## capzb (F-actin-capping protein subunit beta) in Danio rerio

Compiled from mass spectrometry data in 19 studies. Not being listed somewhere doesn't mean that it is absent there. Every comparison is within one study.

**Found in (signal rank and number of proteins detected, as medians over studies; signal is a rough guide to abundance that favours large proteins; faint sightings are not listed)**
• larval trunk | no. 160 of 5700 (1 study)
• larva | no. 190 of 1300 (1 study)
• atrium | no. 470 of 5300 (1 study)
• endothelial cells | no. 290 of 2000 (1 study)
• sperm | no. 510 of 4700 (1 study)
• ventricle | no. 550 of 5000 (1 study)
• PAC2 cells | no. 670 of 6400 (1 study)
• embryo | no. 460 of 2700 (4 studies, 290 to 910)
• liver | no. 920 of 5200 (1 study)
• eye | no. 530 of 1700 (2 studies, 270 to 790)
• heart atrium | no. 400 of 830 (1 study)
• testis | no. 470 of 1100 (1 study)
• medulla oblongata | no. 380 of 580 (1 study)
• tectum and habenula | no. 420 of 720 (1 study)
• gastrointestinal tract | no. 710 of 1700 (1 study)
• telencephalon | no. 480 of 700 (1 study)
• heart | no. 620 of 1200 (1 study)

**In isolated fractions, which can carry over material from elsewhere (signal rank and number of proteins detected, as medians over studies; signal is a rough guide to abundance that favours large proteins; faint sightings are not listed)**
• skeletal muscle, mitochondria | no. 75 of 1100 (1 study)